== CA1 – Carbonic anhydrase in Equus caballus ==

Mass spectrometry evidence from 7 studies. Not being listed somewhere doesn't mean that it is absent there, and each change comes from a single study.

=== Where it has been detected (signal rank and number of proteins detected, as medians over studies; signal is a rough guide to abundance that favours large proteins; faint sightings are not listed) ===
- endometrium; #110 of 2000 (1 study)
- deep digital flexor tendon; #240 of 3900 (1 study)
- right atrium; #310 of 3900 (2 studies)
- right ventricle; #340 of 4600 (1 study)
- left atrium; #280 of 3100 (3 studies, 200 to 330)
- left ventricle; #370 of 3600 (2 studies, 320 to 430)
- superficial digital flexor tendon; #450 of 4600 (1 study)
- common digital extensor tendon; #420 of 3800 (1 study)
- dental pulp; #400 of 880 (1 study)

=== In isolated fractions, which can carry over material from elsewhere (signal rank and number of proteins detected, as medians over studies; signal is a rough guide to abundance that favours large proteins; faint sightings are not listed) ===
- blood plasma, depleted of abundant proteins; #210 of 930 (1 study)

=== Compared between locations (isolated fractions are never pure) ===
- deep digital flexor tendon vs common digital extensor tendon [Equus caballus]: 2-fold higher (n=19)